**Drosophila melanogaster bero – UPAR/Ly6 domain-containing protein bero**

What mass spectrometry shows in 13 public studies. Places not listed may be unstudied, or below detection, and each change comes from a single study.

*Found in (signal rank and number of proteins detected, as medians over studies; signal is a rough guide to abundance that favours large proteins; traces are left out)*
female reproductive tract: rank 120 of 1700 (1 study)
prepupa: rank 620 of 6900 (1 study)
male accessory gland: rank 290 of 1500 (1 study)
head: rank 620 of 5300 (3 studies, 230 to 800)
trachea: rank 240 of 700 (1 study)
whole body: rank 580 of 3100 (3 studies, 400 to 620)
larva: rank 860 of 5100 (2 studies, 830 to 880)
flight muscle: rank 1100 of 2200 (1 study)
testis: rank 2100 of 5700 (1 study)

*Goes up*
fat body of third instar Drosophila melanogaster larvae; POLγ exonuclease-deficient mtDNA mutator vs tamas wild-type control: 5× (n=4)
whole third instar Drosophila melanogaster larvae; POLγ exonuclease-deficient mtDNA mutator vs tamas wild-type control: 1.5× (n=4)

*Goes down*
dissected guts of adult female Drosophila melanogaster; P. entomophila infection (16 h) vs uninfected: 2.6× (n=5)
indirect flight muscles of adult Drosophila melanogaster; salm knockdown vs wild type: 1.6× (n=2)
whole third instar Drosophila melanogaster larvae; heterozygous dilp1 mutation vs mtDNA mutator alone: 1.6× (n=4)
whole-body extracts of adult Drosophila melanogaster; DJ-1beta knockout vs wild type: 1.8× (n=3)